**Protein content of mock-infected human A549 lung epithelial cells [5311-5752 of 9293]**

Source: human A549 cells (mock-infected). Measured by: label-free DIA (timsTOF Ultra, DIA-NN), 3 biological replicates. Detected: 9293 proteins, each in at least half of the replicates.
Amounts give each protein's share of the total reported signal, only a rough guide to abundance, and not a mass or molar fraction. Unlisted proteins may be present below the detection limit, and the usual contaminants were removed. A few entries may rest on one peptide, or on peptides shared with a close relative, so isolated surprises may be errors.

| Rank | Gene | Abundance (ppm) | Detected in |
| --- | --- | --- | --- |
| 5311 | RAB29 | 17 | 3/3 |
| 5312 | ZCCHC3 | 17 | 3/3 |
| 5313 | RNASEH2B | 17 | 3/3 |
| 5314 | GATC | 17 | 3/3 |
| 5315 | EEF2K | 17 | 3/3 |
| 5316 | TTC21B | 17 | 3/3 |
| 5317 | HAUS5 | 17 | 3/3 |
| 5318 | LONP2 | 17 | 3/3 |
| 5319 | SLBP | 17 | 3/3 |
| 5320 | OARD1 | 17 | 3/3 |
| 5321 | PNISR | 17 | 3/3 |
| 5322 | MARCHF6 | 17 | 3/3 |
| 5323 | MKRN2 | 17 | 3/3 |
| 5324 | TMT1A | 17 | 3/3 |
| 5325 | VANGL1 | 17 | 3/3 |
| 5326 | PLEKHG4 | 17 | 3/3 |
| 5327 | SLC49A4 | 17 | 3/3 |
| 5328 | MAPK8 | 17 | 3/3 |
| 5329 | PCYOX1L | 17 | 3/3 |
| 5330 | SCAI | 17 | 3/3 |
| 5331 | GGCX | 17 | 3/3 |
| 5332 | TTC28 | 17 | 3/3 |
| 5333 | DPH1 | 17 | 3/3 |
| 5334 | MED14 | 17 | 3/3 |
| 5335 | KXD1 | 17 | 3/3 |
| 5336 | CLK1 | 17 | 3/3 |
| 5337 | RIPOR1 | 17 | 3/3 |
| 5338 | KNSTRN | 17 | 3/3 |
| 5339 | MGAT4B | 17 | 3/3 |
| 5340 | ZFP91 | 17 | 3/3 |
| 5341 | TMEM245 | 17 | 3/3 |
| 5342 | DCAF6 | 17 | 3/3 |
| 5343 | GRK2 | 17 | 3/3 |
| 5344 | TBCK | 17 | 3/3 |
| 5345 | ICE1 | 17 | 3/3 |
| 5346 | GLCE | 17 | 3/3 |
| 5347 | IQGAP3 | 17 | 3/3 |
| 5348 | FAM32A | 17 | 3/3 |
| 5349 | ZNF330 | 17 | 3/3 |
| 5350 | MAEA | 17 | 3/3 |
| 5351 | SUDS3 | 17 | 3/3 |
| 5352 | TAOK2 | 17 | 3/3 |
| 5353 | TAF2 | 17 | 3/3 |
| 5354 | MIEF1 | 17 | 3/3 |
| 5355 | ERN1 | 17 | 3/3 |
| 5356 | EVA1A | 17 | 3/3 |
| 5357 | NFIA | 17 | 3/3 |
| 5358 | STEAP3 | 17 | 3/3 |
| 5359 | TADA3 | 17 | 3/3 |
| 5360 | EIF5A2 | 17 | 3/3 |
| 5361 | USP46 | 17 | 3/3 |
| 5362 | EFR3A | 17 | 3/3 |
| 5363 | CLCN7 | 16 | 3/3 |
| 5364 | COA1 | 16 | 3/3 |
| 5365 | CASKIN2 | 16 | 3/3 |
| 5366 | SLC15A4 | 16 | 3/3 |
| 5367 | CEP295 | 16 | 3/3 |
| 5368 | AADAT | 16 | 3/3 |
| 5369 | SLC25A16 | 16 | 3/3 |
| 5370 | TCP11L2 | 16 | 3/3 |
| 5371 | AMIGO2 | 16 | 3/3 |
| 5372 | TRIM44 | 16 | 3/3 |
| 5373 | TRIM65 | 16 | 3/3 |
| 5374 | RANBP6 | 16 | 3/3 |
| 5375 | LRRC7 | 16 | 2/3 |
| 5376 | RELL1 | 16 | 3/3 |
| 5377 | MED24 | 16 | 3/3 |
| 5378 | JMY | 16 | 3/3 |
| 5379 | TMBIM6 | 16 | 3/3 |
| 5380 | SLC66A2 | 16 | 3/3 |
| 5381 | GTPBP8 | 16 | 3/3 |
| 5382 | DDHD2 | 16 | 3/3 |
| 5383 | GAN | 16 | 3/3 |
| 5384 | ACAP2 | 16 | 3/3 |
| 5385 | CSNK1G3 | 16 | 3/3 |
| 5386 | NTAQ1 | 16 | 3/3 |
| 5387 | ISCA1 | 16 | 3/3 |
| 5388 | ARB2A | 16 | 3/3 |
| 5389 | CEP55 | 16 | 3/3 |
| 5390 | EXOG | 16 | 3/3 |
| 5391 | GET1 | 16 | 3/3 |
| 5392 | SH3PXD2A | 16 | 3/3 |
| 5393 | MACROD1 | 16 | 3/3 |
| 5394 | MTERF4 | 16 | 3/3 |
| 5395 | AGMAT | 16 | 3/3 |
| 5396 | PLEKHF1 | 16 | 3/3 |
| 5397 | FBXO17 | 16 | 3/3 |
| 5398 | NTAN1 | 16 | 3/3 |
| 5399 | CHAF1A | 16 | 3/3 |
| 5400 | MYO1D | 16 | 3/3 |
| 5401 | NMES1 | 16 | 3/3 |
| 5402 | RILPL1 | 16 | 3/3 |
| 5403 | EDC3 | 16 | 3/3 |
| 5404 | PLSCR3 | 16 | 3/3 |
| 5405 | HOXC10 | 16 | 3/3 |
| 5406 | SCAF4 | 16 | 3/3 |
| 5407 | FAM133B | 16 | 3/3 |
| 5408 | CEP97 | 16 | 3/3 |
| 5409 | BRD8 | 16 | 3/3 |
| 5410 | KLHL4 | 16 | 3/3 |
| 5411 | TMEM231 | 16 | 3/3 |
| 5412 | PTPRF | 16 | 3/3 |
| 5413 | GTF2H4 | 16 | 3/3 |
| 5414 | CPAP | 16 | 3/3 |
| 5415 | HOOK1 | 16 | 3/3 |
| 5416 | CAMSAP2 | 16 | 3/3 |
| 5417 | MFSD3 | 16 | 3/3 |
| 5418 | VMA22 | 16 | 3/3 |
| 5419 | HDAC8 | 16 | 3/3 |
| 5420 | CCNE1 | 16 | 3/3 |
| 5421 | XXYLT1 | 16 | 3/3 |
| 5422 | PHLDA2 | 16 | 3/3 |
| 5423 | TBC1D23 | 16 | 3/3 |
| 5424 | INTS12 | 16 | 3/3 |
| 5425 | CEBPD | 16 | 3/3 |
| 5426 | NFKBIA | 16 | 3/3 |
| 5427 | RASAL2 | 16 | 3/3 |
| 5428 | FRMD8 | 16 | 3/3 |
| 5429 | ZDHHC3 | 16 | 3/3 |
| 5430 | FBXW11 | 16 | 3/3 |
| 5431 | SIPA1 | 16 | 3/3 |
| 5432 | PFKFB2 | 16 | 3/3 |
| 5433 | PPP2CB | 16 | 3/3 |
| 5434 | PGAP4 | 16 | 3/3 |
| 5435 | NAGA | 16 | 3/3 |
| 5436 | OSGEPL1 | 16 | 3/3 |
| 5437 | ASB9 | 16 | 3/3 |
| 5438 | ZFP64 | 16 | 3/3 |
| 5439 | MVB12A | 16 | 3/3 |
| 5440 | DDX59 | 16 | 3/3 |
| 5441 | MIER1 | 16 | 3/3 |
| 5442 | PTS | 16 | 3/3 |
| 5443 | NSUN6 | 16 | 3/3 |
| 5444 | MBNL1 | 16 | 3/3 |
| 5445 | DTNBP1 | 16 | 3/3 |
| 5446 | PRKCD | 16 | 3/3 |
| 5447 | IRF2BPL | 16 | 3/3 |
| 5448 | IFT88 | 16 | 3/3 |
| 5449 | ABCG2 | 16 | 3/3 |
| 5450 | GARRE1 | 16 | 3/3 |
| 5451 | SEPHS2 | 16 | 3/3 |
| 5452 | DHX40 | 16 | 3/3 |
| 5453 | TGFBR2 | 16 | 3/3 |
| 5454 | ZNF780A | 16 | 2/3 |
| 5455 | CDK17 | 16 | 3/3 |
| 5456 | MAPK7 | 16 | 3/3 |
| 5457 | NF2 | 16 | 3/3 |
| 5458 | MCAM | 16 | 3/3 |
| 5459 | PLAAT3 | 16 | 3/3 |
| 5460 | PLIN4 | 16 | 3/3 |
| 5461 | MAP7D2 | 16 | 3/3 |
| 5462 | INTS4 | 16 | 3/3 |
| 5463 | AXL | 16 | 3/3 |
| 5464 | NR2F6 | 16 | 3/3 |
| 5465 | TFB1M | 16 | 3/3 |
| 5466 | SGPP1 | 16 | 3/3 |
| 5467 | ARID4B | 16 | 3/3 |
| 5468 | RNF113A | 16 | 3/3 |
| 5469 | CLDND1 | 16 | 3/3 |
| 5470 | NBEA | 16 | 3/3 |
| 5471 | KLHL11 | 16 | 3/3 |
| 5472 | TRPS1 | 16 | 3/3 |
| 5473 | BUD13 | 16 | 3/3 |
| 5474 | CNKSR2 | 16 | 3/3 |
| 5475 | EDEM3 | 16 | 3/3 |
| 5476 | ACBD6 | 16 | 3/3 |
| 5477 | RANBP10 | 16 | 3/3 |
| 5478 | WARS2 | 16 | 3/3 |
| 5479 | TRMT2A | 16 | 3/3 |
| 5480 | ZNF580 | 16 | 3/3 |
| 5481 | IRAK4 | 16 | 3/3 |
| 5482 | HMG20B | 16 | 3/3 |
| 5483 | PIBF1 | 16 | 3/3 |
| 5484 | PLAU | 16 | 3/3 |
| 5485 | SLC25A17 | 16 | 3/3 |
| 5486 | ZYG11B | 16 | 3/3 |
| 5487 | SKAP2 | 16 | 3/3 |
| 5488 | KATNA1 | 16 | 3/3 |
| 5489 | MINDY3 | 16 | 3/3 |
| 5490 | MEA1 | 16 | 3/3 |
| 5491 | SAP130 | 16 | 3/3 |
| 5492 | SLC35F2 | 16 | 3/3 |
| 5493 | B9D1 | 16 | 3/3 |
| 5494 | PPCDC | 16 | 3/3 |
| 5495 | SKIL | 16 | 3/3 |
| 5496 | RNF169 | 16 | 3/3 |
| 5497 | ZC2HC1A | 16 | 3/3 |
| 5498 | CLDN3 | 15 | 3/3 |
| 5499 | FHL3 | 15 | 3/3 |
| 5500 | CDCP1 | 15 | 3/3 |
| 5501 | DTX3 | 15 | 3/3 |
| 5502 | POM121C | 15 | 3/3 |
| 5503 | RNGTT | 15 | 3/3 |
| 5504 | OGFOD1 | 15 | 3/3 |
| 5505 | BOD1 | 15 | 3/3 |
| 5506 | MINK1 | 15 | 3/3 |
| 5507 | RMDN2 | 15 | 3/3 |
| 5508 | COQ10B | 15 | 3/3 |
| 5509 | RNF220 | 15 | 3/3 |
| 5510 | NUDT14 | 15 | 3/3 |
| 5511 | CAB39L | 15 | 3/3 |
| 5512 | MAN1A2 | 15 | 3/3 |
| 5513 | DDX60L | 15 | 3/3 |
| 5514 | USP32 | 15 | 3/3 |
| 5515 | S100PBP | 15 | 3/3 |
| 5516 | CXXC1 | 15 | 3/3 |
| 5517 | NAF1 | 15 | 3/3 |
| 5518 | SARAF | 15 | 3/3 |
| 5519 | GATB | 15 | 3/3 |
| 5520 | BCKDHB | 15 | 3/3 |
| 5521 | AKT3 | 15 | 3/3 |
| 5522 | USF2 | 15 | 3/3 |
| 5523 | PTRH1 | 15 | 3/3 |
| 5524 | KCTD10 | 15 | 3/3 |
| 5525 | SCML2 | 15 | 3/3 |
| 5526 | TBC1D20 | 15 | 3/3 |
| 5527 | ROMO1 | 15 | 3/3 |
| 5528 | POLR2M | 15 | 3/3 |
| 5529 | BAK1 | 15 | 3/3 |
| 5530 | YRDC | 15 | 3/3 |
| 5531 | MORC4 | 15 | 3/3 |
| 5532 | MALSU1 | 15 | 3/3 |
| 5533 | SH3D19 | 15 | 3/3 |
| 5534 | RNF121 | 15 | 3/3 |
| 5535 | AURKAIP1 | 15 | 3/3 |
| 5536 | MBP | 15 | 3/3 |
| 5537 | SLC23A2 | 15 | 3/3 |
| 5538 | LOXL2 | 15 | 3/3 |
| 5539 | MTSS2 | 15 | 3/3 |
| 5540 | HSPA13 | 15 | 3/3 |
| 5541 | MVK | 15 | 3/3 |
| 5542 | PIK3R2 | 15 | 3/3 |
| 5543 | SETMAR | 15 | 3/3 |
| 5544 | TRIM6 | 15 | 3/3 |
| 5545 | GPN2 | 15 | 2/3 |
| 5546 | SHB | 15 | 3/3 |
| 5547 | ARV1 | 15 | 3/3 |
| 5548 | HELZ2 | 15 | 3/3 |
| 5549 | AGPAT1 | 15 | 3/3 |
| 5550 | IRS2 | 15 | 3/3 |
| 5551 | TWNK | 15 | 3/3 |
| 5552 | DGLUCY | 15 | 3/3 |
| 5553 | RPS6KC1 | 15 | 3/3 |
| 5554 | SLC35F3 | 15 | 3/3 |
| 5555 | CMTR2 | 15 | 3/3 |
| 5556 | TSPYL1 | 15 | 3/3 |
| 5557 | NXT1 | 15 | 3/3 |
| 5558 | ZNF768 | 15 | 3/3 |
| 5559 | GALNT14 | 15 | 3/3 |
| 5560 | DPH2 | 15 | 3/3 |
| 5561 | DNLZ | 15 | 3/3 |
| 5562 | EDIL3 | 15 | 3/3 |
| 5563 | RABL2A/RABL2B | 15 | 3/3 |
| 5564 | SLC9A7 | 15 | 3/3 |
| 5565 | MFSD6 | 15 | 3/3 |
| 5566 | POGK | 15 | 3/3 |
| 5567 | AMACR | 15 | 3/3 |
| 5568 | MTMR9 | 15 | 3/3 |
| 5569 | TXN2 | 15 | 3/3 |
| 5570 | ZNF281 | 15 | 3/3 |
| 5571 | ENPP4 | 15 | 3/3 |
| 5572 | RAB30 | 15 | 3/3 |
| 5573 | RECQL5 | 15 | 3/3 |
| 5574 | TMEM104 | 15 | 3/3 |
| 5575 | RSRC1 | 15 | 3/3 |
| 5576 | ATAD2B | 15 | 3/3 |
| 5577 | RAB5IF | 15 | 3/3 |
| 5578 | WDR7 | 15 | 3/3 |
| 5579 | ACBD7 | 15 | 3/3 |
| 5580 | FAR2 | 15 | 3/3 |
| 5581 | NSD2 | 15 | 3/3 |
| 5582 | MON1B | 15 | 3/3 |
| 5583 | FAM210A | 15 | 3/3 |
| 5584 | AFAP1 | 15 | 3/3 |
| 5585 | UBN1 | 15 | 3/3 |
| 5586 | PDRG1 | 15 | 3/3 |
| 5587 | AUH | 15 | 3/3 |
| 5588 | IGFBP3 | 15 | 3/3 |
| 5589 | MLLT11 | 15 | 3/3 |
| 5590 | SAP30 | 15 | 3/3 |
| 5591 | TAF6 | 15 | 3/3 |
| 5592 | STX16 | 15 | 3/3 |
| 5593 | METTL5 | 15 | 3/3 |
| 5594 | FAM3A | 15 | 3/3 |
| 5595 | CIC | 15 | 3/3 |
| 5596 | PDE8A | 15 | 3/3 |
| 5597 | MANEA | 15 | 3/3 |
| 5598 | MT-ND4 | 15 | 3/3 |
| 5599 | KBTBD6 | 15 | 3/3 |
| 5600 | DPP8 | 15 | 3/3 |
| 5601 | MAP7D3 | 15 | 3/3 |
| 5602 | TBXAS1 | 15 | 3/3 |
| 5603 | SNX18 | 15 | 3/3 |
| 5604 | UVRAG | 15 | 3/3 |
| 5605 | KMT2C | 15 | 3/3 |
| 5606 | SASS6 | 15 | 3/3 |
| 5607 | RAB43 | 15 | 3/3 |
| 5608 | IRAK1 | 15 | 3/3 |
| 5609 | PEX2 | 15 | 3/3 |
| 5610 | LDLRAP1 | 15 | 3/3 |
| 5611 | RCOR3 | 15 | 3/3 |
| 5612 | MRS2 | 15 | 3/3 |
| 5613 | CISD3 | 15 | 3/3 |
| 5614 | ALDH1L2 | 15 | 3/3 |
| 5615 | OASL | 15 | 3/3 |
| 5616 | POMT1 | 15 | 3/3 |
| 5617 | EXT2 | 15 | 3/3 |
| 5618 | TMLHE | 15 | 3/3 |
| 5619 | CNRIP1 | 15 | 3/3 |
| 5620 | COX11 | 15 | 3/3 |
| 5621 | NSMAF | 15 | 3/3 |
| 5622 | POLD4 | 15 | 3/3 |
| 5623 | PRKACA | 15 | 3/3 |
| 5624 | BMPR1B | 15 | 3/3 |
| 5625 | NBR1 | 15 | 3/3 |
| 5626 | C3orf38 | 15 | 3/3 |
| 5627 | BNIP2 | 15 | 3/3 |
| 5628 | APH1A | 15 | 3/3 |
| 5629 | DCP1A | 15 | 3/3 |
| 5630 | PARS2 | 15 | 3/3 |
| 5631 | CDKN2C | 15 | 3/3 |
| 5632 | C4orf46 | 15 | 3/3 |
| 5633 | ECT2 | 15 | 3/3 |
| 5634 | CDKN1A | 15 | 3/3 |
| 5635 | NIBAN1 | 15 | 3/3 |
| 5636 | BRD7 | 15 | 3/3 |
| 5637 | TMED1 | 15 | 3/3 |
| 5638 | MAOB | 15 | 3/3 |
| 5639 | ANKRD52 | 15 | 3/3 |
| 5640 | RABAC1 | 15 | 3/3 |
| 5641 | ERG28 | 15 | 2/3 |
| 5642 | ZCRB1 | 15 | 3/3 |
| 5643 | SLC20A2 | 15 | 3/3 |
| 5644 | MUC13 | 15 | 3/3 |
| 5645 | MX1 | 15 | 3/3 |
| 5646 | PARVB | 14 | 3/3 |
| 5647 | PTDSS1 | 14 | 3/3 |
| 5648 | CNNM3 | 14 | 3/3 |
| 5649 | TJP3 | 14 | 3/3 |
| 5650 | MON1A | 14 | 3/3 |
| 5651 | GTF2H5 | 14 | 3/3 |
| 5652 | GAL3ST1 | 14 | 3/3 |
| 5653 | FBXO3 | 14 | 3/3 |
| 5654 | TAPT1 | 14 | 3/3 |
| 5655 | PTBP2 | 14 | 3/3 |
| 5656 | CRYM | 14 | 3/3 |
| 5657 | SMAD2 | 14 | 3/3 |
| 5658 | KCTD9 | 14 | 3/3 |
| 5659 | FAM168A | 14 | 3/3 |
| 5660 | USP13 | 14 | 3/3 |
| 5661 | ZFTRAF1 | 14 | 3/3 |
| 5662 | LPIN2 | 14 | 3/3 |
| 5663 | INPP5A | 14 | 3/3 |
| 5664 | KLHDC4 | 14 | 3/3 |
| 5665 | COQ8A | 14 | 3/3 |
| 5666 | WDR35 | 14 | 3/3 |
| 5667 | SLC39A14 | 14 | 3/3 |
| 5668 | FBXW9 | 14 | 3/3 |
| 5669 | EIF4ENIF1 | 14 | 3/3 |
| 5670 | ZNF280C | 14 | 3/3 |
| 5671 | WRAP73 | 14 | 3/3 |
| 5672 | PGGT1B | 14 | 3/3 |
| 5673 | TRMT11 | 14 | 3/3 |
| 5674 | RAP2A | 14 | 3/3 |
| 5675 | SPG11 | 14 | 3/3 |
| 5676 | GTF2H1 | 14 | 3/3 |
| 5677 | INTS6 | 14 | 3/3 |
| 5678 | POLG | 14 | 3/3 |
| 5679 | TMEM69 | 14 | 3/3 |
| 5680 | MYH6 | 14 | 2/3 |
| 5681 | SMYD2 | 14 | 3/3 |
| 5682 | OTUD5 | 14 | 3/3 |
| 5683 | ICE2 | 14 | 3/3 |
| 5684 | UPF2 | 14 | 3/3 |
| 5685 | LLGL1 | 14 | 3/3 |
| 5686 | ATF7IP | 14 | 3/3 |
| 5687 | ELF3 | 14 | 3/3 |
| 5688 | CCNH | 14 | 3/3 |
| 5689 | FAT1 | 14 | 3/3 |
| 5690 | GPR89A/GPR89B | 14 | 3/3 |
| 5691 | B3GLCT | 14 | 3/3 |
| 5692 | NFATC2IP | 14 | 3/3 |
| 5693 | SHARPIN | 14 | 3/3 |
| 5694 | TSC22D1 | 14 | 3/3 |
| 5695 | POLR3D | 14 | 3/3 |
| 5696 | TUFT1 | 14 | 3/3 |
| 5697 | SMARCD3 | 14 | 3/3 |
| 5698 | TBC1D16 | 14 | 3/3 |
| 5699 | ELK3 | 14 | 3/3 |
| 5700 | NECAP2 | 14 | 3/3 |
| 5701 | GSK3B | 14 | 3/3 |
| 5702 | GIT2 | 14 | 3/3 |
| 5703 | CST3 | 14 | 3/3 |
| 5704 | ENGASE | 14 | 3/3 |
| 5705 | CNEP1R1 | 14 | 3/3 |
| 5706 | RFTN1 | 14 | 3/3 |
| 5707 | PAFAH2 | 14 | 3/3 |
| 5708 | RFX3 | 14 | 3/3 |
| 5709 | KIF13A | 14 | 3/3 |
| 5710 | TSR2 | 14 | 3/3 |
| 5711 | PTCD2 | 14 | 3/3 |
| 5712 | PITPNM1 | 14 | 3/3 |
| 5713 | OPLAH | 14 | 3/3 |
| 5714 | TYW3 | 14 | 3/3 |
| 5715 | NOPCHAP1 | 14 | 3/3 |
| 5716 | PTPN3 | 14 | 3/3 |
| 5717 | RPGRIP1L | 14 | 3/3 |
| 5718 | DYNC2H1 | 14 | 3/3 |
| 5719 | SLAIN2 | 14 | 3/3 |
| 5720 | METTL15 | 14 | 3/3 |
| 5721 | ADCK1 | 14 | 3/3 |
| 5722 | PSMB10 | 14 | 3/3 |
| 5723 | CDK5RAP1 | 14 | 3/3 |
| 5724 | RXRA | 14 | 3/3 |
| 5725 | IGFBP6 | 14 | 3/3 |
| 5726 | SUCO | 14 | 3/3 |
| 5727 | MT-ND3 | 14 | 3/3 |
| 5728 | ATF1 | 14 | 3/3 |
| 5729 | DENND1A | 14 | 3/3 |
| 5730 | LRRC8A | 14 | 3/3 |
| 5731 | MTARC1 | 14 | 3/3 |
| 5732 | DNAJB2 | 14 | 3/3 |
| 5733 | FAIM | 14 | 3/3 |
| 5734 | NMNAT1 | 14 | 3/3 |
| 5735 | WWOX | 14 | 3/3 |
| 5736 | CNST | 14 | 3/3 |
| 5737 | IL6ST | 14 | 3/3 |
| 5738 | PEAK1 | 14 | 3/3 |
| 5739 | TUBD1 | 14 | 3/3 |
| 5740 | RBMXL1 | 14 | 3/3 |
| 5741 | EMSY | 14 | 3/3 |
| 5742 | TEP1 | 14 | 3/3 |
| 5743 | ZHX1 | 14 | 3/3 |
| 5744 | RFT1 | 14 | 3/3 |
| 5745 | MFN1 | 14 | 3/3 |
| 5746 | CWC25 | 14 | 3/3 |
| 5747 | RALBP1 | 14 | 3/3 |
| 5748 | PHAF1 | 14 | 3/3 |
| 5749 | MTR | 14 | 3/3 |
| 5750 | TMEM248 | 14 | 3/3 |
| 5751 | XPO4 | 14 | 3/3 |
| 5752 | SESTD1 | 14 | 3/3 |